== Variable charge X-linked protein 2 (VCX3B) in Homo sapiens ==

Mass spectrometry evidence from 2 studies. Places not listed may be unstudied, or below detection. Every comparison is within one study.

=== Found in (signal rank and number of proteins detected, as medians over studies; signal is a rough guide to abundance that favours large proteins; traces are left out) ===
* K029A cells | rank 1600 of 6300 (1 study)

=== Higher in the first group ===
* chronic BRAF-inhibitor resistant vs parental, both DMSO-treated — human K029A melanoma cells — 38x (n=3)

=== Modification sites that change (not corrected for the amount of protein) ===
* S27 phosphorylation (A0A0A0MT50): 1 day vs 0 min of differentiation — human pluripotent stem cells differentiating into cerebral organoids — 1.3x lower (n=4)
* S27 phosphorylation (A0A0A0MT50): 4 days vs 0 min of differentiation — human pluripotent stem cells differentiating into cerebral organoids — 2.6x lower (n=4)
* S27 phosphorylation (A0A0A0MT50): 8 days vs 0 min of differentiation — human pluripotent stem cells differentiating into cerebral organoids — 3x lower (n=4)